Title: CVC1, Capsid vertex component 1, Human herpesvirus 1 [P10201]

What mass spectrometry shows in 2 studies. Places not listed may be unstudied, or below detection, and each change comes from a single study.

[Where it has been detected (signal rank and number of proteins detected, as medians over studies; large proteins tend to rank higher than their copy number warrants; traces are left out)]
- monocyte-derived mature dendritic cells (Homo sapiens with Human alphaherpesvirus 1) | no. 1200 of 3900 (1 study)
- mature monocyte-derived dendritic cells (Homo sapiens with human herpesvirus 1) | no. 1400 of 3800 (1 study)
- monocyte-derived mature dendritic cells (Homo sapiens with Human alphaherpesvirus 2) | no. 1500 of 3900 (1 study)
- mature monocyte-derived dendritic cells (Homo sapiens with human herpesvirus 2) | no. 1800 of 3800 (1 study)
- iPSC-derived neurons (Homo sapiens with Human alphaherpesvirus 1) | no. 3600 of 8400 (1 study)

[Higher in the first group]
- HSV-1 (MOI 0.1, 5 days) vs mock infection — human iPSC-derived (KOLF2.1J) neurons differentiated for 21 days — 24× (n=3)
- HSV-1 (MOI 1, 5 days) vs mock infection — human iPSC-derived (KOLF2.1J) neurons differentiated for 21 days — 26× (n=3)
- HSV-1 (MOI 5, 5 days) vs mock infection — human iPSC-derived (KOLF2.1J) neurons differentiated for 21 days — 25× (n=3)
- HSV-2 infection (16 h) vs mock infection — monocyte-derived mature dendritic cells generated in culture from human blood — quantified only in HSV-2 16 h (n=3)